Usp11, Ubiquitin carboxyl-terminal hydrolase 11, Rattus norvegicus

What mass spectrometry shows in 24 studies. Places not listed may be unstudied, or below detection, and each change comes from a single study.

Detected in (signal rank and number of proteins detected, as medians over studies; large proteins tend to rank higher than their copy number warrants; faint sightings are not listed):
PC12 cells: rank 650 of 3900 (1 study)
lateral septum: rank 1000 of 3800 (1 study)
nucleus accumbens: rank 1400 of 5900 (2 studies, 720 to 2100)
heart primordium: rank 1700 of 7200 (1 study)
INS-1E cells: rank 2100 of 10000 (1 study)
cortical neurons: rank 1200 of 3300 (2 studies, 1200 to 1300)
frontal cortex: rank 1700 of 5800 (2 studies, 1600 to 1800)
primitive heart tube: rank 1900 of 7100 (1 study)
hippocampus: rank 2200 of 6800 (4 studies, 1800 to 2700)
medial amygdala: rank 2000 of 4500 (1 study)
brain: rank 2500 of 5700 (2 studies, 1300 to 3800)
testis: rank 1800 of 2900 (3 studies, 1700 to 3100)
medial prefrontal cortex: rank 2400 of 4500 (1 study)
neurointermediate lobe of pituitary: rank 3500 of 7400 (2 studies, 3300 to 3700)
bone marrow mesenchymal stromal cells: rank 4100 of 7300 (1 study)
cardiomyocytes: rank 3600 of 5500 (1 study)
cultured neuronal cells: rank 4000 of 6300 (1 study)

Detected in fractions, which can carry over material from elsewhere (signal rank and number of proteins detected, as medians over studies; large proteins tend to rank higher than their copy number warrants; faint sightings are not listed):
INS-1E cells, nucleus: rank 2000 of 9300 (1 study)
INS-1E cells, cytoplasm: rank 1900 of 6800 (1 study)
frontal cortex, synaptosomes: rank 1900 of 6700 (1 study)
INS-1E cells, membranes: rank 2500 of 9300 (1 study)

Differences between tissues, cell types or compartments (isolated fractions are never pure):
membrane fraction vs total lysate — Rattus norvegicus INS-1E cells — 1.7× lower (n=3)